Title: Mediator of RNA polymerase II transcription subunit 22 (SRB6), Saccharomyces cerevisiae

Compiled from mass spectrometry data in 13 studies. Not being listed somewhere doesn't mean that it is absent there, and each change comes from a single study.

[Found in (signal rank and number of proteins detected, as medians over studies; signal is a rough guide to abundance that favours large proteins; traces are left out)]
- cultured cells	rank 2100 of 3900 (10 studies, middle half 1800 to 2500)
- colonies	rank 1700 of 2500 (1 study)

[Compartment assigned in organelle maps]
- nucleus	yeast cells

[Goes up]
- 42 °C for 60 min vs 25 °C, Hsf1-depleted Msn2/4-deleted cells, in Saccharomyces cerevisiae cells: quantified only in Mutant pellet 42C (n=3)
- Hsf1 depletion with Msn2/Msn4 deletion vs wild type, at 42 °C for 60 min, in Saccharomyces cerevisiae cells: 2.4x (n=3)
- UPF3 deletion vs wild type, in Saccharomyces cerevisiae cells: 1.7x (n=4)